**fabA, 3-hydroxydecanoyl-[acyl-carrier-protein] dehydratase in Pseudomonas putida**

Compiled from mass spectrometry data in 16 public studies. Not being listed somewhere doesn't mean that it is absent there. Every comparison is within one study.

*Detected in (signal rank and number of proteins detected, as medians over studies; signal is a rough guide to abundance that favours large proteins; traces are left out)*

* cultured cells  #490 of 2000 (16 studies, middle half 390 to 600)

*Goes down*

* acetate vs glucose as carbon source, in Pseudomonas putida KT2440 wild-type strain cultures: 2.4× (n=3)
* 30 mM NaF vs no NaF in PP_3125 deletion, in Pseudomonas putida KT2440 cells in early exponential growth: 2× (n=3)
* acetate-evolved clone vs parental strain, both grown in 100 mM acetate, in genome-reduced Pseudomonas putida KT2440 SEM1.4 cells grown on acetate minimal medium: 1.7× (n=4)